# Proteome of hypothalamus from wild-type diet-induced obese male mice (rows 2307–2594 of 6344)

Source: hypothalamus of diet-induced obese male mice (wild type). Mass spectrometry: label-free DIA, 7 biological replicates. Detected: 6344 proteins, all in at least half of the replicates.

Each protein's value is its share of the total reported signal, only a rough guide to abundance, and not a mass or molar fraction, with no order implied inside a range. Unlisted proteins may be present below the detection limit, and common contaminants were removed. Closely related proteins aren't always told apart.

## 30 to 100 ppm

| gene | protein id | protein name |
| --- | --- | --- |
| 2310061I04Rik | B8JJ66 | Isoform of B8JJ69, RIKEN cDNA 2310061I04 gene |
| Abcf2 | Q99LE6 | ATP-binding cassette sub-family F member 2 |
| Abhd14b | E9QN99 | Isoform of Q8VCR7, AB hydrolase-1 domain-containing protein |
| Acad8 | A0A0R4J0P1 | Isoform of Q9D7B6, Isobutyryl-CoA dehydrogenase, mitochondrial |
| Acap2 | Q6ZQK5 | Arf-GAP with coiled-coil, ANK repeat and PH domain-containing protein 2 |
| Ache | P21836 | Acetylcholinesterase |
| Acp6 | Q8BP40 | Lysophosphatidic acid phosphatase type 6 |
| Acsf3 | Q3URE1 | Malonate--CoA ligase ACSF3, mitochondrial |
| Acss1 | Q99NB1 | Acetyl-coenzyme A synthetase 2-like, mitochondrial |
| Actl6b | Q99MR0 | Actin-like protein 6B |
| Adcyap1 | O70176 | Pituitary adenylate cyclase-activating polypeptide |
| Adgrl3 | Q80TS3 | Adhesion G protein-coupled receptor L3 |
| Adpgk | Q8VDL4 | ADP-dependent glucokinase |
| Agap1 | Q8BXK8 | Arf-GAP with GTPase, ANK repeat and PH domain-containing protein 1 |
| Agap2 | Q3UHD9 | Arf-GAP with GTPase, ANK repeat and PH domain-containing protein 2 |
| Agfg2 | Q80WC7 | Arf-GAP domain and FG repeat-containing protein 2 |
| Ago2 | Q8CJG0 | Protein argonaute-2 |
| Aip | O08915 | AH receptor-interacting protein |
| Akr1b10 | S4R2G9 | Isoform of G5E895, Aldo_ket_red domain-containing protein |
| Alad | P10518 | Delta-aminolevulinic acid dehydratase |
| Alpl | P09242 | Alkaline phosphatase, tissue-nonspecific isozyme |
| Amdhd2 | Q8JZV7 | N-acetylglucosamine-6-phosphate deacetylase |
| Amfr | Q9R049 | E3 ubiquitin-protein ligase AMFR |
| Anapc2 | Q8BZQ7 | Anaphase-promoting complex subunit 2 |
| Anln | Q8K298 | Anillin |
| Anxa2 | P07356 | Annexin A2 |
| Ap3b1 | Q9Z1T1 | AP-3 complex subunit beta-1 |
| Apba1 | B2RUJ5 | Amyloid-beta A4 precursor protein-binding family A member 1 |
| Apc | B2RUG9 | Isoform of Q61315, Adenomatosis polyposis coli |
| Arfip2 | Q8K221 | Arfaptin-2 |
| Arhgap26 | Q6ZQ82 | Rho GTPase-activating protein 26 |
| Arhgef2 | Q60875 | Rho guanine nucleotide exchange factor 2 |
| Asap1 | Q9QWY8 | Arf-GAP with SH3 domain, ANK repeat and PH domain-containing protein 1 |
| Asap2 | Q7SIG6 | Arf-GAP with SH3 domain, ANK repeat and PH domain-containing protein 2 |
| Atp2b2 | Q9R0K7 | Plasma membrane calcium-transporting ATPase 2 |
| Atp6ap2 | Q9CYN9 | Renin receptor |
| B630019K06Rik | Q7TNS5 | RIKEN cDNA B630019K06 gene |
| Brinp1 | Q920P3 | BMP/retinoic acid-inducible neural-specific protein 1 |
| Camk1d | Q8BW96 | Calcium/calmodulin-dependent protein kinase type 1D |
| Camkmt | Q3U2J5 | Calmodulin-lysine N-methyltransferase |
| Camlg | P49070 | Guided entry of tail-anchored proteins factor CAMLG |
| Capn5 | O08688 | Calpain-5 |
| Cars1 | Q9ER72 | Cysteine--tRNA ligase, cytoplasmic |
| Cc2d1a | E9PX94 | Isoform of Q8K1A6, Coiled-coil and C2 domain-containing protein 1A |
| Ccar2 | Q8VDP4 | Cell cycle and apoptosis regulator protein 2 |
| Ccdc25 | Q78PG9 | Coiled-coil domain-containing protein 25 |
| Ccdc85a | Q5SP85 | Coiled-coil domain-containing protein 85A |
| Ccdc92 | Q8VDN4 | Coiled-coil domain-containing protein 92 |
| Ccs | Q9WU84 | Copper chaperone for superoxide dismutase |
| Ccz1 | Q8C1Y8 | Vacuolar fusion protein CCZ1 homolog |
| Cdc42bpb | Q7TT50 | Serine/threonine-protein kinase MRCK beta |
| Celf2 | Q9Z0H4 | CUGBP Elav-like family member 2 |
| Chga | P26339 | Chromogranin-A |
| Chkb | O55229 | Choline/ethanolamine kinase |
| Chmp1a | Q921W0 | Charged multivesicular body protein 1a |
| Ciapin1 | Q8WTY4 | Anamorsin |
| Clasp1 | A0A087WNW8 | Isoform of Q80TV8, CLIP-associating protein 1 |
| Clint1 | Q5SUH6 | Isoform of Q99KN9, Clathrin interactor 1 |
| Clptm1 | Q8VBZ3 | Putative lipid scramblase CLPTM1 |
| Cnot1 | Q6ZQ08 | CCR4-NOT transcription complex subunit 1 |
| Cog7 | Q3UM29 | Conserved oligomeric Golgi complex subunit 7 |
| Col4a1 | P02463 | Collagen alpha-1(IV) chain |
| Cops7a | Q9CZ04 | COP9 signalosome complex subunit 7a |
| Coq5 | Q9CXI0 | 2-methoxy-6-polyprenyl-1,4-benzoquinol methylase, mitochondrial |
| Coro2a | Q8C0P5 | Coronin-2A |
| Cpd | O89001 | Carboxypeptidase D |
| Cpne4 | Q8BLR2 | Copine-4 |
| Cpsf6 | H3BJW3 | Isoform of Q6NVF9, Cleavage and polyadenylation specificity factor subunit 6 |
| Cradd | O88843 | Death domain-containing protein CRADD |
| Creld1 | Q91XD7 | Protein disulfide isomerase Creld1 |
| Csnk1g1 | Q8BTH8 | Casein kinase I isoform gamma-1 |
| Ctps2 | P70303 | CTP synthase 2 |
| Dbnl | Q62418 | Drebrin-like protein |
| Dcps | Q9DAR7 | m7GpppX diphosphatase |
| Ddhd2 | Q80Y98 | Triacylglycerol hydrolase DDHD2 |
| Ddx6 | P54823 | Probable ATP-dependent RNA helicase DDX6 |
| Dguok | Q9QX60 | Deoxyguanosine kinase, mitochondrial |
| Dip2c | B7ZMZ7 | Isoform of E9PWR4, DMAP_binding domain-containing protein |
| Dkc1 | Q9ESX5 | H/ACA ribonucleoprotein complex subunit DKC1 |
| Dlgap1 | Q9D415 | Disks large-associated protein 1 |
| Dmac2l | Q9CRA7 | ATP synthase subunit s, mitochondrial |
| Dnajc19 | Q9CQV7 | Mitochondrial import inner membrane translocase subunit TIM14 |
| Dnajc7 | Q9QYI3 | DnaJ homolog subfamily C member 7 |
| Dpm1 | O70152 | Dolichol-phosphate mannosyltransferase subunit 1 |
| Dusp15 | Q8R4V2 | Dual specificity protein phosphatase 15 |
| Dynlt3 | P56387 | Dynein light chain Tctex-type 3 |
| Ech1 | O35459 | Delta(3,5)-Delta(2,4)-dienoyl-CoA isomerase, mitochondrial |
| Eea1 | Q8BL66 | Early endosome antigen 1 |
| Efl1 | Q8C0D5 | Elongation factor-like GTPase 1 |
| Efr3a | Q8BG67 | Protein EFR3 homolog A |
| Emb | P21995 | Embigin |
| Emd | O08579 | Emerin |
| Ephx2 | P34914 | Bifunctional epoxide hydrolase 2 |
| Epn2 | J3QNT7 | Isoform of Q8CHU3, ENTH domain-containing protein |
| Erlec1 | Q8VEH8 | Endoplasmic reticulum lectin 1 |
| Esyt1 | Q3U7R1 | Extended synaptotagmin-1 |
| Fabp1 | P12710 | Fatty acid-binding protein, liver |
| Faf1 | P54731 | FAS-associated factor 1 |
| Fam114a2 | Q8VE88 | Protein FAM114A2 |
| Fam120c | Q8C3F2 | Constitutive coactivator of PPAR-gamma-like protein 2 |
| Fam131b | E9Q8P8 | Isoform of Q3TY60, Protein FAM131B |
| Fam50a | Q9WV03 | Protein FAM50A |
| Fdps | Q920E5 | Farnesyl pyrophosphate synthase |
| Fga | E9PV24 | Fibrinogen alpha chain |
| Flad1 | Q8R123 | FAD synthase |
| Fubp3 | A2AJ72 | Isoform of Q3TIX6, Far upstream element (FUSE)-binding protein 3 |
| Gabrb3 | P63080 | Gamma-aminobutyric acid receptor subunit beta-3 |
| Galk1 | Q9R0N0 | Galactokinase |
| Gbe1 | Q9D6Y9 | 1,4-alpha-glucan-branching enzyme |
| Gcdh | Q60759 | Glutaryl-CoA dehydrogenase, mitochondrial |
| Gfra2 | O08842 | GDNF family receptor alpha-2 |
| Gnpda1 | O88958 | Glucosamine-6-phosphate deaminase 1 |
| Gpld1 | Q8VCU2 | Isoform of O70362, Glycosyl-phosphatidylinositol-specific phospholipase D |
| Gripap1 | Q8VD04 | GRIP1-associated protein 1 |
| Grm1 | P97772 | Metabotropic glutamate receptor 1 |
| Gsk3b | E9QAQ5 | Isoform of Q9WV60, Glycogen synthase kinase-3 beta |
| Gsr | P47791 | Glutathione reductase, mitochondrial |
| Gstm7 | D3YVP5 | Isoform of Q80W21, Glutathione transferase |
| Gtf2i | Q9ESZ8 | General transcription factor II-I |
| Hemk2 | Q6SKR2 | Methyltransferase HEMK2 |
| Hikeshi | Q9DD02 | Protein Hikeshi |
| Hook3 | Q8BUK6 | Protein Hook homolog 3 |
| Hp1bp3 | Q3TEA8 | Heterochromatin protein 1-binding protein 3 |
| Hsd17b8 | P50171 | (3R)-3-hydroxyacyl-CoA dehydrogenase |
| Hspb1 | P14602 | Heat shock protein beta-1 |
| Iah1 | Q9DB29 | Isoamyl acetate-hydrolyzing esterase 1 homolog |
| Igbp1 | Q61249 | Immunoglobulin-binding protein 1 |
| Ighg2b | A0A075B5P3 | Isoform of P01867, Immunoglobulin heavy constant gamma 2B |
| Igsf1 | Q7TQA1 | Immunoglobulin superfamily member 1 |
| Inf2 | E9QLA5 | Isoform of Q0GNC1, Inverted formin-2 |
| Inpp5f | Q8CDA1 | Phosphatidylinositide phosphatase SAC2 |
| Iqsec2 | Q5DU25 | IQ motif and SEC7 domain-containing protein 2 |
| Itm2c | Q91VK4 | Integral membrane protein 2C |
| Kcnd3 | Q9Z0V1 | A-type voltage-gated potassium channel KCND3 |
| Kcnip3 | Q9QXT8 | Calsenilin |
| Kif3b | Q61771 | Kinesin-like protein KIF3B |
| Ktn1 | A0A087WNW3 | Isoform of Q61595, Rib_recp_KP_reg domain-containing protein |
| Lpgat1 | Q91YX5 | Acyl-CoA:lysophosphatidylglycerol acyltransferase 1 |
| Lrrc57 | Q8JZX5 | Isoform of Q9D1G5, Leucine rich repeat containing 57 |
| Lrrc8a | Q80WG5 | Volume-regulated anion channel subunit LRRC8A |
| Magoh/Magohb | P61327 | Protein mago nashi homolog |
| Map2k6 | P70236 | Dual specificity mitogen-activated protein kinase kinase 6 |
| Map7d2 | A2AG50 | MAP7 domain-containing protein 2 |
| Mapda | Q80SY6 | N6-Methyl-AMP deaminase |
| Marchf5 | Q3KNM2 | E3 ubiquitin-protein ligase MARCHF5 |
| Mark2 | Q05512 | Serine/threonine-protein kinase MARK2 |
| Mast1 | Q9R1L5 | Microtubule-associated serine/threonine-protein kinase 1 |
| Mcee | Q9D1I5 | Methylmalonyl-CoA epimerase, mitochondrial |
| Mdga2 | Q3UV20 | Isoform of P60755, MAM domain-containing glycosylphosphatidylinositol anchor protein 2 |
| Mesd | Q9ERE7 | LRP chaperone MESD |
| Mfsd4a | Q6PDC8 | Major facilitator superfamily domain-containing protein 4A |
| Micu1 | Q8VCX5 | Calcium uptake protein 1, mitochondrial |
| Mobp | Q9D2P8 | Myelin-associated oligodendrocyte basic protein |
| Mon2 | Q80TL7 | Protein MON2 homolog |
| Mpdu1 | Q9R0Q9 | Mannose-P-dolichol utilization defect 1 protein |
| Mpp1 | P70290 | 55 kDa erythrocyte membrane protein |
| Mrpl15 | Q9CPR5 | Large ribosomal subunit protein uL15m |
| Mrps35 | A0A0R4J0L6 | Isoform of Q8BJZ4, MRP-S28 domain-containing protein |
| Msn | P26041 | Moesin |
| Msrb2 | Q78J03 | Methionine-R-sulfoxide reductase B2, mitochondrial |
| Mtfp1 | Q9CRB8 | Mitochondrial fission process protein 1 |
| Mug1 | P28665 | Murinoglobulin-1 |
| Mvp | Q9EQK5 | Major vault protein |
| Mydgf | Q9CPT4 | Myeloid-derived growth factor |
| Naa10 | Q3V4D5 | Isoform of Q9QY36, N-acetyltransferase domain-containing protein |
| Naa20 | P61600 | N-alpha-acetyltransferase 20 |
| Ncam2 | O35136 | Neural cell adhesion molecule 2 |
| Nif3l1 | Q9EQ80 | NIF3-like protein 1 |
| Nmt1 | O70310 | Glycylpeptide N-tetradecanoyltransferase 1 |
| Npdc1 | Q64322 | Neural proliferation differentiation and control protein 1 |
| Nt5c3a | Q9D020 | Cytosolic 5'-nucleotidase 3A |
| Ntrk2 | P15209 | BDNF/NT-3 growth factors receptor |
| Nudt16l1 | Q8VHN8 | Tudor-interacting repair regulator protein |
| Nudt4 | Q8R2U6 | Diphosphoinositol polyphosphate phosphohydrolase 2 |
| Numa1 | E9Q7G0 | Nuclear mitotic apparatus protein 1 |
| Osbpl8 | B9EJ86 | Oxysterol-binding protein-related protein 8 |
| Otud6b | Q8K2H2 | Deubiquitinase OTUD6B |
| Oxa1l | Q8BGA9 | Mitochondrial inner membrane protein OXA1L |
| Pabpn1 | Q8CCS6 | Polyadenylate-binding protein 2 |
| Pank4 | Q80YV4 | 4'-phosphopantetheine phosphatase |
| Paox | Q8C0L6 | Peroxisomal N(1)-acetyl-spermine/spermidine oxidase |
| Pcbd2 | A0A0R4J1R7 | Isoform of Q9CZL5, 4a-hydroxytetrahydrobiopterin dehydratase |
| Pcsk2 | P21661 | Neuroendocrine convertase 2 |
| Phkb | Q7TSH2 | Phosphorylase b kinase regulatory subunit beta |
| Pianp | Q6P1B3 | PILR alpha-associated neural protein |
| Pigk | Q9CXY9 | GPI-anchor transamidase |
| Pigt | Q8BXQ2 | GPI-anchor transamidase component PIGT |
| Plbd2 | Q3TCN2 | Putative phospholipase B-like 2 |
| Plcd1 | Q8R3B1 | 1-phosphatidylinositol 4,5-bisphosphate phosphodiesterase delta-1 |
| Pls3 | Q99K51 | Plastin-3 |
| Plxnb1 | Q8CJH3 | Plexin-B1 |
| Pnn | O35691 | Pinin |
| Porcn | Q9JJJ7 | Protein-serine O-palmitoleoyltransferase porcupine |
| Ppm1f | Q8CGA0 | Protein phosphatase 1F |
| Ppox | P51175 | Protoporphyrinogen oxidase |
| Ppp1r9a | H3BJD0 | Isoform of H3BJD6, PDZ domain-containing protein |
| Ppp6r2 | Q8R3Q2 | Serine/threonine-protein phosphatase 6 regulatory subunit 2 |
| Praf2 | Q9JIG8 | PRA1 family protein 2 |
| Prrc2c | Q3TLH4 | Protein PRRC2C |
| Prrt1 | O35449 | Proline-rich transmembrane protein 1 |
| Prrt3 | Q6PE13 | Proline-rich transmembrane protein 3 |
| Prune2 | Q52KR3 | Protein prune homolog 2 |
| Ptgr3 | Q8BGC4 | Prostaglandin reductase-3 |
| Ptk2 | A0A5F8MPY3 | Isoform of P34152, Non-specific protein-tyrosine kinase |
| Rab30 | Q923S9 | Ras-related protein Rab-30 |
| Rab4a | P56371 | Ras-related protein Rab-4A |
| Rab9a | Q9R0M6 | Ras-related protein Rab-9A |
| Rabggta | Q9JHK4 | Geranylgeranyl transferase type-2 subunit alpha |
| Rad23b | P54728 | UV excision repair protein RAD23 homolog B |
| Ranbp6 | Q8BIV3 | Ran-binding protein 6 |
| Rbbp7 | Q60973 | Histone-binding protein RBBP7 |
| Rbbp9 | O88851 | Serine hydrolase RBBP9 |
| Rbfox2 | Q8BP71 | RNA binding protein fox-1 homolog 2 |
| Rdh14 | Q9ERI6 | Retinol dehydrogenase 14 |
| Rfk | Q8CFV9 | Riboflavin kinase |
| Rftn1 | Q6A0D4 | Raftlin |
| Rnf11 | Q9QYK7 | RING finger protein 11 |
| Rpl10 | Q6ZWV3 | Large ribosomal subunit protein uL16 |
| Rps26 | P62855 | Small ribosomal subunit protein eS26 |
| Rps28 | P62858 | Small ribosomal subunit protein eS28 |
| RtcA | Q9D7H3 | RNA 3'-terminal phosphate cyclase |
| Rundc3a | O08576 | RUN domain-containing protein 3A |
| Rundc3b | Q6PDC0 | RUN domain-containing protein 3B |
| Sarnp | Q9D1J3 | SAP domain-containing ribonucleoprotein |
| Scfd1 | Q8BRF7 | Sec1 family domain-containing protein 1 |
| Scn3b | Q8BHK2 | Sodium channel regulatory subunit beta-3 |
| Scyl1 | R4H4Y7 | Isoform of Q9EQC5, Protein kinase domain-containing protein |
| Serinc5 | Q8BHJ6 | Serine incorporator 5 |
| Sf3a3 | Q9D554 | Splicing factor 3A subunit 3 |
| Sgtb | Q8VD33 | Small glutamine-rich tetratricopeptide repeat-containing protein beta |
| Slc14a1 | Q8VHL0 | Urea transporter 1 |
| Slc17a6 | Q8BLE7 | Vesicular glutamate transporter 2 |
| Slc25a27 | Q9D6D0 | Mitochondrial uncoupling protein 4 |
| Slc38a3 | Q9DCP2 | Sodium-coupled neutral amino acid transporter 3 |
| Slc39a12 | Q5FWH7 | Zinc transporter ZIP12 |
| Slc4a8 | Q8JZR6 | Electroneutral sodium bicarbonate exchanger 1 |
| Slc7a5 | Q9Z127 | Large neutral amino acids transporter small subunit 1 |
| Smarca2 | Q6DIC0 | SWI/SNF-related matrix-associated actin-dependent regulator of chromatin subfamily A member 2 |
| Smc1a | Q9CU62 | Structural maintenance of chromosomes protein 1A |
| Snap29 | Q9ERB0 | Synaptosomal-associated protein 29 |
| Snrpa | Q62189 | U1 small nuclear ribonucleoprotein A |
| Snrpd2 | P62317 | Small nuclear ribonucleoprotein Sm D2 |
| Snrpd3 | P62320 | Small nuclear ribonucleoprotein Sm D3 |
| Spag9 | Q58A65 | C-Jun-amino-terminal kinase-interacting protein 4 |
| Sptbn4 | E9PX29 | Spectrin beta chain |
| Srp9 | P49962 | Signal recognition particle 9 kDa protein |
| Stt3a | P46978 | Dolichyl-diphosphooligosaccharide--protein glycosyltransferase subunit STT3A |
| Sugp2 | Q8CH09 | SURP and G-patch domain-containing protein 2 |
| Sumo3 | Q9Z172 | Small ubiquitin-related modifier 3 |
| Surf4 | Q64310 | Surfeit locus protein 4 |
| Syncrip | Q7TMK9 | Heterogeneous nuclear ribonucleoprotein Q |
| Syne1 | Q6ZWR6 | Nesprin-1 |
| Syt9 | Q9R0N9 | Synaptotagmin-9 |
| Taok1 | Q5F2E8 | Serine/threonine-protein kinase TAO1 |
| Tbc1d17 | Q8BYH7 | TBC1 domain family member 17 |
| Tbcel | Q8C5W3 | Tubulin-specific chaperone cofactor E-like protein |
| Tfrc | Q62351 | Transferrin receptor protein 1 |
| Tigar | Q8BZA9 | Fructose-2,6-bisphosphatase TIGAR |
| Timm13 | P62075 | Mitochondrial import inner membrane translocase subunit Tim13 |
| Timm8a1 | Q9WVA2 | Mitochondrial import inner membrane translocase subunit Tim8 A |
| Tmed7 | D3YZZ5 | GOLD domain-containing protein |
| Tmx2 | Q9D710 | Thioredoxin-related transmembrane protein 2 |
| Tns3 | Q5SSZ5 | Tensin-3 |
| Tomm40l | Q9CZR3 | Mitochondrial import receptor subunit TOM40B |
| Tp53bp1 | P70399 | TP53-binding protein 1 |
| Tpr | F6ZDS4 | Nucleoprotein TPR |
| Trappc1 | Q5NCF2 | Trafficking protein particle complex subunit 1 |
| Trappc11 | B2RXC1 | Trafficking protein particle complex subunit 11 |
| Trappc6b | Q9D289 | Trafficking protein particle complex subunit 6B |
| Tusc3 | Q8BTV1 | Dolichyl-diphosphooligosaccharide--protein glycosyltransferase subunit TUSC3 |
| Uba6 | Q8C7R4 | Ubiquitin-like modifier-activating enzyme 6 |
| Ube2z | Q3UE37 | Ubiquitin-conjugating enzyme E2 Z |
| Ube4a | E9Q735 | Ubiquitin conjugation factor E4 A |
| Uchl5 | Q9WUP7 | Ubiquitin carboxyl-terminal hydrolase isozyme L5 |
| Uevld | Q3U1V6 | Ubiquitin-conjugating enzyme E2 variant 3 |
| Uros | P51163 | Uroporphyrinogen-III synthase |
| Usp7 | E9PXY8 | Isoform of Q6A4J8, Ubiquitin carboxyl-terminal hydrolase 7 |
| Vamp1 | Q62442 | Vesicle-associated membrane protein 1 |
| Vmp1 | Q99KU0 | Vacuole membrane protein 1 |
| Vps4a | Q8VEJ9 | Vacuolar protein sorting-associated protein 4A |
| Vps53 | Q8CCB4 | Vacuolar protein sorting-associated protein 53 homolog |
| Vti1a | O89116 | Vesicle transport through interaction with t-SNAREs homolog 1A |
| Washc2 | Q6PGL7 | WASH complex subunit 2 |
| Wdfy3 | A0A1D5RLV7 | Isoform of Q6VNB8, WD repeat and FYVE domain-containing protein 3 |
| Wdr91 | Q7TMQ7 | WD repeat-containing protein 91 |
| Yes1 | Q04736 | Tyrosine-protein kinase Yes |
| Yme1l1 | O88967 | ATP-dependent zinc metalloprotease YME1L1 |
| Ythdf1 | P59326 | YTH domain-containing family protein 1 |